Title: Plasma proteome in kidney transplant recipients with chronic antibody-mediated rejection versus stable recipients

Plasma from kidney transplant recipients with chronic antibody-mediated rejection was compared with plasma from recipients whose grafts function normally, using label-free data-independent mass spectrometry. This type of rejection is driven by donor-specific antibodies that gradually injure the graft microvasculature and is the main cause of long-term graft loss. Both groups are transplant patients, so immunosuppression is common to both sides.

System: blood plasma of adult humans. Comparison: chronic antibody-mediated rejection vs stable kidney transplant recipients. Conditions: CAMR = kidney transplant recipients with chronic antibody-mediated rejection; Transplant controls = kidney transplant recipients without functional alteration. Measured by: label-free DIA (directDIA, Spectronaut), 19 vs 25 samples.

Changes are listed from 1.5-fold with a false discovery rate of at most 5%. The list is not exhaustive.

Of 362 proteins compared, 1 was higher and 2 lower in “CAMR” than in “Transplant controls”.

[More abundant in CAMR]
- RBP4 (Retinol-binding protein 4) [P02753]; 1.9x

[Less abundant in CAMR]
- SERPINA5 (Plasma serine protease inhibitor) [P05154]; 3.5x
- BTD (Biotinidase) [P43251]; 2.2x

Protein C inhibitor (SERPINA5) and biotinidase are lower in rejection, while retinol-binding protein 4 is higher. RBP4 is a small plasma protein filtered and broken down by the kidney, so its rise may partly reflect poorer graft function rather than the immune process itself.